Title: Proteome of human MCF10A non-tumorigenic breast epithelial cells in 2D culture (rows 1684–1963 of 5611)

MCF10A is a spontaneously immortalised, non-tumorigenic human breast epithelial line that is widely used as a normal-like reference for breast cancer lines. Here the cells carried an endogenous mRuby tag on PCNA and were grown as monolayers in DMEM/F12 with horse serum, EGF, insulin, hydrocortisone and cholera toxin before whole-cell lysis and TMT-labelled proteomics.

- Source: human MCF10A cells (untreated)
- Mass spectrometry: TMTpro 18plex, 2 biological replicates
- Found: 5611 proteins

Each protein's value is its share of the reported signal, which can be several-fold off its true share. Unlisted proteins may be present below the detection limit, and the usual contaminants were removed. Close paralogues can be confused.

rank	symbol	protein_id	protein_name	share (%)
1684	AUH	Q13825	Methylglutaconyl-CoA hydratase, mitochondrial	0.017
1685	PCYOX1	Q9UHG3	Prenylcysteine oxidase 1	0.017
1686	HMCES	Q96FZ2	Abasic site processing protein HMCES	0.017
1687	PSMD9	O00233	26S proteasome non-ATPase regulatory subunit 9	0.016
1688	NAPG	Q99747	Gamma-soluble NSF attachment protein	0.016
1689	RSU1	Q15404	Ras suppressor protein 1	0.016
1690	ANLN	Q9NQW6	Anillin	0.016
1691	ARPC1A	Q92747	Actin-related protein 2/3 complex subunit 1A	0.016
1692	IFIT5	Q13325	Interferon-induced protein with tetratricopeptide repeats 5	0.016
1693	UBQLN4	Q9NRR5	Ubiquilin-4	0.016
1694	AK4	P27144	Adenylate kinase 4, mitochondrial	0.016
1695	MOCS3	O95396	Adenylyltransferase and sulfurtransferase MOCS3	0.016
1696	SNX9	Q9Y5X1	Sorting nexin-9	0.016
1697	MTA1	Q13330	Metastasis-associated protein MTA1	0.016
1698	INTS3	Q68E01	Integrator complex subunit 3	0.016
1699	STOML2	Q9UJZ1	Stomatin-like protein 2, mitochondrial	0.016
1700	LAMB1	P07942	Laminin subunit beta-1	0.016
1701	TATDN1	Q6P1N9	Deoxyribonuclease TATDN1	0.016
1702	NEK9	Q8TD19	Serine/threonine-protein kinase Nek9	0.016
1703	ATRX	P46100	Transcriptional regulator ATRX	0.016
1704	KEAP1	Q14145	Kelch-like ECH-associated protein 1	0.016
1705	UNC13B	O14795	Protein unc-13 homolog B	0.016
1706	GATAD2B	Q8WXI9	Transcriptional repressor p66-beta	0.016
1707	SMC5	Q8IY18	Structural maintenance of chromosomes protein 5	0.016
1708	MPHOSPH10	O00566	U3 small nucleolar ribonucleoprotein protein MPP10	0.016
1709	MRPS33	Q9Y291	Small ribosomal subunit protein mS33	0.016
1710	ITPK1	Q13572	Inositol-tetrakisphosphate 1-kinase	0.016
1711	NKRF	O15226	NF-kappa-B-repressing factor	0.016
1712	TXNDC17	Q9BRA2	Thioredoxin domain-containing protein 17	0.016
1713	ERC1	Q8IUD2	ELKS/Rab6-interacting/CAST family member 1	0.016
1714	FASTKD2	Q9NYY8	FAST kinase domain-containing protein 2, mitochondrial	0.016
1715	PSMG2	Q969U7	Proteasome assembly chaperone 2	0.016
1716	SHOC2	Q9UQ13	Leucine-rich repeat protein SHOC-2	0.016
1717	HSPA13	P48723	Heat shock 70 kDa protein 13	0.016
1718	GSTZ1	O43708	Maleylacetoacetate isomerase	0.016
1719	COG4	Q9H9E3	Conserved oligomeric Golgi complex subunit 4	0.016
1720	PSMA5	P28066	Proteasome subunit alpha type-5	0.016
1721	EIF2B5	Q13144	Translation initiation factor eIF2B subunit epsilon	0.016
1722	ATP6V1H	Q9UI12	V-type proton ATPase subunit H	0.016
1723	QRICH1	Q2TAL8	Transcriptional regulator QRICH1	0.016
1724	TBL2	Q9Y4P3	Transducin beta-like protein 2	0.016
1725	CDCP1	Q9H5V8	CUB domain-containing protein 1	0.016
1726	CHD1L	Q86WJ1	Chromodomain-helicase-DNA-binding protein 1-like	0.016
1727	CALD1	Q05682	Caldesmon	0.016
1728	SLX9	Q9NSI2	Ribosome biogenesis protein SLX9 homolog	0.016
1729	PSMD7	P51665	26S proteasome non-ATPase regulatory subunit 7	0.016
1730	EXOSC2	Q13868	Exosome complex component RRP4	0.016
1731	RPS27A	P62979	Ubiquitin-ribosomal protein eS31 fusion protein	0.016
1732	ZYX	Q15942	Zyxin	0.016
1733	PBDC1	Q9BVG4	Protein PBDC1	0.016
1734	GPT2	Q8TD30	Alanine aminotransferase 2	0.016
1735	AK1	P00568	Adenylate kinase isoenzyme 1	0.016
1736	SNRPD2	P62316	Small nuclear ribonucleoprotein Sm D2	0.016
1737	AFG2A	Q8NB90	ATPase family gene 2 protein homolog A	0.016
1738	MRPS7	Q9Y2R9	Small ribosomal subunit protein uS7m	0.016
1739	PPP3R1	P63098	Calcineurin subunit B type 1	0.016
1740	WASHC2A	Q641Q2	WASH complex subunit 2A	0.016
1741	MANF	P55145	Mesencephalic astrocyte-derived neurotrophic factor	0.016
1742	CELF1	Q92879	CUGBP Elav-like family member 1	0.016
1743	NCLN	Q969V3	BOS complex subunit NCLN	0.016
1744	SNX6	Q9UNH7	Sorting nexin-6	0.016
1745	RAB18	Q9NP72	Ras-related protein Rab-18	0.016
1746	UBLCP1	Q8WVY7	Ubiquitin-like domain-containing CTD phosphatase 1	0.016
1747	HELLS	Q9NRZ9	Lymphoid-specific helicase	0.016
1748	TOE1	Q96GM8	Target of EGR1 protein 1	0.016
1749	GCDH	Q92947	Glutaryl-CoA dehydrogenase, mitochondrial	0.016
1750	RMDN1	Q96DB5	Regulator of microtubule dynamics protein 1	0.016
1751	RRM2	P31350	Ribonucleoside-diphosphate reductase subunit M2	0.016
1752	PSMF1	Q92530	Proteasome inhibitor PI31 subunit	0.016
1753	DNAJC8	O75937	DnaJ homolog subfamily C member 8	0.016
1754	PPFIBP1	Q86W92	Liprin-beta-1	0.016
1755	RCC1	P18754	Regulator of chromosome condensation	0.016
1756	FHIP2A	Q5W0V3	FHF complex subunit HOOK interacting protein 2A	0.016
1757	TNPO3	Q9Y5L0	Transportin-3	0.016
1758	FAH	P16930	Fumarylacetoacetase	0.016
1759	EIF1AX	P47813	Eukaryotic translation initiation factor 1A, X-chromosomal	0.016
1760	PFDN6	O15212	Prefoldin subunit 6	0.016
1761	KIFBP	Q96EK5	KIF-binding protein	0.016
1762	SRRM1	Q8IYB3	Serine/arginine repetitive matrix protein 1	0.016
1763	MIPEP	Q99797	Mitochondrial intermediate peptidase	0.016
1764	CNN3	Q15417	Calponin-3	0.016
1765	RPF2	Q9H7B2	Ribosome production factor 2 homolog	0.016
1766	PPIP5K2	O43314	Inositol hexakisphosphate and diphosphoinositol-pentakisphosphate kinase 2	0.016
1767	CHD3	Q12873	Chromodomain-helicase-DNA-binding protein 3	0.016
1768	CNP	P09543	2',3'-cyclic-nucleotide 3'-phosphodiesterase	0.016
1769	LPCAT3	Q6P1A2	Lysophospholipid acyltransferase 5	0.016
1770	TNPO2	O14787	Transportin-2	0.016
1771	COG3	Q96JB2	Conserved oligomeric Golgi complex subunit 3	0.016
1772	INTS6	Q9UL03	Integrator complex subunit 6	0.016
1773	ARL3	P36405	ADP-ribosylation factor-like protein 3	0.016
1774	RHEB	Q15382	GTP-binding protein Rheb	0.016
1775	SARS2	Q9NP81	Serine--tRNA ligase, mitochondrial	0.016
1776	ARMC10	Q8N2F6	Armadillo repeat-containing protein 10	0.016
1777	DIAPH2	O60879	Protein diaphanous homolog 2	0.016
1778	LRPAP1	P30533	Alpha-2-macroglobulin receptor-associated protein	0.015
1779	RAE1	P78406	mRNA export factor RAE1	0.015
1780	POLR3A	O14802	DNA-directed RNA polymerase III subunit RPC1	0.015
1781	GLE1	Q53GS7	mRNA export factor GLE1	0.015
1782	UTP11	Q9Y3A2	Probable U3 small nucleolar RNA-associated protein 11	0.015
1783	CTSC	P53634	Dipeptidyl peptidase 1	0.015
1784	WDHD1	O75717	WD repeat and HMG-box DNA-binding protein 1	0.015
1785	COL12A1	Q99715	Collagen alpha-1(XII) chain	0.015
1786	TMEM161A	Q9NX61	Transmembrane protein 161A	0.015
1787	YARS2	Q9Y2Z4	Tyrosine--tRNA ligase, mitochondrial	0.015
1788	HSPBP1	Q9NZL4	Hsp70-binding protein 1	0.015
1789	POLA1	P09884	DNA polymerase alpha catalytic subunit	0.015
1790	RAB6A	P20340	Ras-related protein Rab-6A	0.015
1791	ACOX1	Q15067	Peroxisomal acyl-coenzyme A oxidase 1	0.015
1792	TRAPPC5	Q8IUR0	Trafficking protein particle complex subunit 5	0.015
1793	WASH2P	Q6VEQ5	WAS protein family homolog 2	0.015
1794	METTL13	Q8N6R0	eEF1A lysine and N-terminal methyltransferase	0.015
1795	TP53I3	Q53FA7	Quinone oxidoreductase PIG3	0.015
1796	EHBP1	Q8NDI1	EH domain-binding protein 1	0.015
1797	FERMT2	Q96AC1	Fermitin family homolog 2	0.015
1798	ZPR1	O75312	Zinc finger protein ZPR1	0.015
1799	SLC27A6	Q9Y2P4	Long-chain fatty acid transport protein 6	0.015
1800	PCCB	P05166	Propionyl-CoA carboxylase beta chain, mitochondrial	0.015
1801	KIF11	P52732	Kinesin-like protein KIF11	0.015
1802	FKBP8	Q14318	Peptidyl-prolyl cis-trans isomerase FKBP8	0.015
1803	NUCB1	Q02818	Nucleobindin-1	0.015
1804	ARHGAP17	Q68EM7	Rho GTPase-activating protein 17	0.015
1805	PDIA5	Q14554	Protein disulfide-isomerase A5	0.015
1806	HMOX2	P30519	Heme oxygenase 2	0.015
1807	NUDT5	Q9UKK9	ADP-sugar pyrophosphatase	0.015
1808	SEC23A	Q15436	Protein transport protein Sec23A	0.015
1809	SRSF3	P84103	Serine/arginine-rich splicing factor 3	0.015
1810	TACC1	O75410	Transforming acidic coiled-coil-containing protein 1	0.015
1811	NCAPD3	P42695	Condensin-2 complex subunit D3	0.015
1812	ANP32E	Q9BTT0	Acidic leucine-rich nuclear phosphoprotein 32 family member E	0.015
1813	BROX	Q5VW32	BRO1 domain-containing protein BROX	0.015
1814	ELP2	Q6IA86	Elongator complex protein 2	0.015
1815	MRPL4	Q9BYD3	Large ribosomal subunit protein uL4m	0.015
1816	SAMHD1	Q9Y3Z3	Deoxynucleoside triphosphate triphosphohydrolase SAMHD1	0.015
1817	LUC7L2	Q9Y383	Putative RNA-binding protein Luc7-like 2	0.015
1818	MTMR12	Q9C0I1	Myotubularin-related protein 12	0.015
1819	TM9SF3	Q9HD45	Transmembrane 9 superfamily member 3	0.015
1820	GLG1	Q92896	Golgi apparatus protein 1	0.015
1821	NUCKS1	Q9H1E3	Nuclear ubiquitous casein and cyclin-dependent kinase substrate 1	0.015
1822	NUDT16L1	Q9BRJ7	Tudor-interacting repair regulator protein	0.015
1823	MESD	Q14696	LRP chaperone MESD	0.015
1824	UBE3B	Q7Z3V4	Ubiquitin-protein ligase E3B	0.015
1825	RPL37A	P61513	Large ribosomal subunit protein eL43	0.015
1826	HEBP2	Q9Y5Z4	Heme-binding protein 2	0.015
1827	AP1M2	Q9Y6Q5	AP-1 complex subunit mu-2	0.015
1828	PTGR1	Q14914	Prostaglandin reductase 1	0.015
1829	THUMPD1	Q9NXG2	THUMP domain-containing protein 1	0.015
1830	CIAO1	O76071	Probable cytosolic iron-sulfur protein assembly protein CIAO1	0.015
1831	ARAP1	Q96P48	Arf-GAP with Rho-GAP domain, ANK repeat and PH domain-containing protein 1	0.015
1832	WDR46	O15213	WD repeat-containing protein 46	0.015
1833	DGKA	P23743	Diacylglycerol kinase alpha	0.015
1834	AARS2	Q5JTZ9	Alanine--tRNA ligase, mitochondrial	0.015
1835	CRKL	P46109	Crk-like protein	0.015
1836	LONP2	Q86WA8	Lon protease homolog 2, peroxisomal	0.015
1837	DNAJC2	Q99543	DnaJ homolog subfamily C member 2	0.015
1838	TUBB3	Q13509	Tubulin beta-3 chain	0.015
1839	PTPN14	Q15678	Tyrosine-protein phosphatase non-receptor type 14	0.015
1840	UFD1	Q92890	Ubiquitin recognition factor in ER-associated degradation protein 1	0.015
1841	WDR6	Q9NNW5	tRNA (34-2'-O)-methyltransferase regulator WDR6	0.015
1842	RALGAPB	Q86X10	Ral GTPase-activating protein subunit beta	0.015
1843	SAMD9	Q5K651	Sterile alpha motif domain-containing protein 9	0.015
1844	FBXO22	Q8NEZ5	F-box only protein 22	0.015
1845	RANBP3	Q9H6Z4	Ran-binding protein 3	0.015
1846	SPC25	Q9HBM1	Kinetochore protein Spc25	0.015
1847	MYCBP2	O75592	E3 ubiquitin-protein ligase MYCBP2	0.015
1848	DHCR7	Q9UBM7	7-dehydrocholesterol reductase	0.015
1849	CCDC22	O60826	Coiled-coil domain-containing protein 22	0.015
1850	TK1	P04183	Thymidine kinase, cytosolic	0.015
1851	PALS1	Q8N3R9	Protein PALS1	0.015
1852	ACOX3	O15254	Peroxisomal acyl-coenzyme A oxidase 3	0.015
1853	TSEN34	Q9BSV6	tRNA-splicing endonuclease subunit Sen34	0.015
1854	RTN4	Q9NQC3	Reticulon-4	0.015
1855	RRM2B	Q7LG56	Ribonucleoside-diphosphate reductase subunit M2 B	0.015
1856	PURA	Q00577	Transcriptional activator protein Pur-alpha	0.015
1857	CSNK2A2	P19784	Casein kinase II subunit alpha'	0.015
1858	GOPC	Q9HD26	Golgi-associated PDZ and coiled-coil motif-containing protein	0.015
1859	MRPL2	Q5T653	Large ribosomal subunit protein uL2m	0.015
1860	SRPK1	Q96SB4	SRSF protein kinase 1	0.015
1861	TYMP	P19971	Thymidine phosphorylase	0.015
1862	ERBIN	Q96RT1	Erbin	0.015
1863	PSMB6	P28072	Proteasome subunit beta type-6	0.015
1864	PRPS2	P11908	Ribose-phosphate pyrophosphokinase 2	0.015
1865	SCYL1	Q96KG9	N-terminal kinase-like protein	0.015
1866	KIFAP3	Q92845	Kinesin-associated protein 3	0.015
1867	OPTN	Q96CV9	Optineurin	0.015
1868	ATP6V0D1	P61421	V-type proton ATPase subunit d 1	0.015
1869	DDX51	Q8N8A6	ATP-dependent RNA helicase DDX51	0.015
1870	ALDH6A1	Q02252	Methylmalonate-semialdehyde/malonate-semialdehyde dehydrogenase [acylating], mitochondrial	0.015
1871	ARMC6	Q6NXE6	Armadillo repeat-containing protein 6	0.015
1872	KPNA2	P52292	Importin subunit alpha-1	0.015
1873	MRPL28	Q13084	Large ribosomal subunit protein bL28m	0.015
1874	SETD3	Q86TU7	Actin-histidine N-methyltransferase	0.015
1875	PMPCB	O75439	Mitochondrial-processing peptidase subunit beta	0.015
1876	LARS2	Q15031	Leucine--tRNA ligase, mitochondrial	0.015
1877	SSH3	Q8TE77	Protein phosphatase Slingshot homolog 3	0.015
1878	NOM1	Q5C9Z4	Nucleolar MIF4G domain-containing protein 1	0.015
1879	CBFB	Q13951	Core-binding factor subunit beta	0.015
1880	WRNIP1	Q96S55	ATPase WRNIP1	0.015
1881	IPO11	Q9UI26	Importin-11	0.015
1882	SNRNP70	P08621	U1 small nuclear ribonucleoprotein 70 kDa	0.015
1883	MED24	O75448	Mediator of RNA polymerase II transcription subunit 24	0.015
1884	GYG1	P46976	Glycogenin-1	0.015
1885	RAB2A	P61019	Ras-related protein Rab-2A	0.015
1886	TIPRL	O75663	TIP41-like protein	0.015
1887	ACOT1	Q86TX2	Acyl-coenzyme A thioesterase 1	0.015
1888	FABP5	Q01469	Fatty acid-binding protein 5	0.015
1889	YES1	P07947	Tyrosine-protein kinase Yes	0.015
1890	SMG1	Q96Q15	Serine/threonine-protein kinase SMG1	0.015
1891	DHFR	P00374	Dihydrofolate reductase	0.015
1892	ARPC1B	O15143	Actin-related protein 2/3 complex subunit 1B	0.015
1893	PDCD10	Q9BUL8	Programmed cell death protein 10	0.015
1894	EHHADH	Q08426	Peroxisomal bifunctional enzyme	0.015
1895	VPS51	Q9UID3	Vacuolar protein sorting-associated protein 51 homolog	0.015
1896	ARHGDIA	P52565	Rho GDP-dissociation inhibitor 1	0.015
1897	DBNL	Q9UJU6	Drebrin-like protein	0.015
1898	GIPC1	O14908	PDZ domain-containing protein GIPC1	0.015
1899	WDR12	Q9GZL7	Ribosome biogenesis protein WDR12	0.015
1900	SNU13	P55769	NHP2-like protein 1	0.015
1901	METTL3	Q86U44	N(6)-adenosine-methyltransferase catalytic subunit METTL3	0.015
1902	DYNC1I2	Q13409	Cytoplasmic dynein 1 intermediate chain 2	0.015
1903	NDUFS3	O75489	NADH dehydrogenase [ubiquinone] iron-sulfur protein 3, mitochondrial	0.014
1904	GGCT	O75223	Gamma-glutamylcyclotransferase	0.014
1905	MRPL38	Q96DV4	Large ribosomal subunit protein mL38	0.014
1906	VAV2	P52735	Guanine nucleotide exchange factor VAV2	0.014
1907	MRPS34	P82930	Small ribosomal subunit protein mS34	0.014
1908	YWHAG	P61981	14-3-3 protein gamma	0.014
1909	GATD3B	A0A0B4J2D5	Putative glutamine amidotransferase-like class 1 domain-containing protein 3B, mitochondrial	0.014
1910	DLGAP5	Q15398	Disks large-associated protein 5	0.014
1911	INPPL1	O15357	Phosphatidylinositol 3,4,5-trisphosphate 5-phosphatase 2	0.014
1912	SAP18	O00422	Histone deacetylase complex subunit SAP18	0.014
1913	RNF214	Q8ND24	RING finger protein 214	0.014
1914	BID	P55957	BH3-interacting domain death agonist	0.014
1915	XRN1	Q8IZH2	5'-3' exoribonuclease 1	0.014
1916	TRA2B	P62995	Transformer-2 protein homolog beta	0.014
1917	RBM15	Q96T37	RNA-binding protein 15	0.014
1918	GM2A	P17900	Ganglioside GM2 activator	0.014
1919	NCSTN	Q92542	Nicastrin	0.014
1920	PUDP	Q08623	Pseudouridine-5'-phosphatase	0.014
1921	LPCAT1	Q8NF37	Lysophosphatidylcholine acyltransferase 1	0.014
1922	NAPRT	Q6XQN6	Nicotinate phosphoribosyltransferase	0.014
1923	MRPL3	P09001	Large ribosomal subunit protein uL3m	0.014
1924	RBM17	Q96I25	Splicing factor 45	0.014
1925	ERAL1	O75616	GTPase Era, mitochondrial	0.014
1926	PPIC	P45877	Peptidyl-prolyl cis-trans isomerase C	0.014
1927	ZW10	O43264	Centromere/kinetochore protein zw10 homolog	0.014
1928	DCTN4	Q9UJW0	Dynactin subunit 4	0.014
1929	VPS25	Q9BRG1	Vacuolar protein-sorting-associated protein 25	0.014
1930	TYW1	Q9NV66	S-adenosyl-L-methionine-dependent tRNA 4-demethylwyosine synthase TYW1	0.014
1931	PAFAH1B3	Q15102	Platelet-activating factor acetylhydrolase IB subunit alpha1	0.014
1932	ATXN2L	Q8WWM7	Ataxin-2-like protein	0.014
1933	MGST1	P10620	Microsomal glutathione S-transferase 1	0.014
1934	ARHGEF10	O15013	Rho guanine nucleotide exchange factor 10	0.014
1935	NUP37	Q8NFH4	Nucleoporin Nup37	0.014
1936	DHX37	Q8IY37	Probable ATP-dependent RNA helicase DHX37	0.014
1937	CENPB	P07199	Major centromere autoantigen B	0.014
1938	WDR11	Q9BZH6	WD repeat-containing protein 11	0.014
1939	ARFGAP1	Q8N6T3	ADP-ribosylation factor GTPase-activating protein 1	0.014
1940	TARS2	Q9BW92	Threonine--tRNA ligase, mitochondrial	0.014
1941	FBXL18	Q96ME1	F-box/LRR-repeat protein 18	0.014
1942	ANAPC4	Q9UJX5	Anaphase-promoting complex subunit 4	0.014
1943	TOLLIP	Q9H0E2	Toll-interacting protein	0.014
1944	UACA	Q9BZF9	Uveal autoantigen with coiled-coil domains and ankyrin repeats	0.014
1945	NPLOC4	Q8TAT6	Nuclear protein localization protein 4 homolog	0.014
1946	PGRMC1	O00264	Membrane-associated progesterone receptor component 1	0.014
1947	STXBP1	P61764	Syntaxin-binding protein 1	0.014
1948	SUN1	O94901	SUN domain-containing protein 1	0.014
1949	DDX56	Q9NY93	Probable ATP-dependent RNA helicase DDX56	0.014
1950	MGME1	Q9BQP7	Mitochondrial genome maintenance exonuclease 1	0.014
1951	CMPK1	P30085	UMP-CMP kinase	0.014
1952	TMEM43	Q9BTV4	Transmembrane protein 43	0.014
1953	CDK5RAP3	Q96JB5	CDK5 regulatory subunit-associated protein 3	0.014
1954	ACAP2	Q15057	Arf-GAP with coiled-coil, ANK repeat and PH domain-containing protein 2	0.014
1955	PFDN1	O60925	Prefoldin subunit 1	0.014
1956	ANKRD28	O15084	Serine/threonine-protein phosphatase 6 regulatory ankyrin repeat subunit A	0.014
1957	PCM1	Q15154	Pericentriolar material 1 protein	0.014
1958	SH3BGRL	O75368	Adapter SH3BGRL	0.014
1959	PPFIA1	Q13136	Liprin-alpha-1	0.014
1960	PLRG1	O43660	Pleiotropic regulator 1	0.014
1961	NOSIP	Q9Y314	Nitric oxide synthase-interacting protein	0.014
1962	EXOSC3	Q9NQT5	Exosome complex component RRP40	0.014
1963	HEXA	P06865	Beta-hexosaminidase subunit alpha	0.014